Sushi domain-containing protein (A0ABI7W889) in Felis catus

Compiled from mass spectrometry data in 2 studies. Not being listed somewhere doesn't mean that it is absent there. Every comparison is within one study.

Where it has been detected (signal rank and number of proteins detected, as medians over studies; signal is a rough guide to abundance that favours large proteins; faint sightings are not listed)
blood serum — no. 26 of 140 (1 study)
renal medulla — no. 520 of 2400 (1 study)
renal cortex — no. 860 of 2600 (1 study)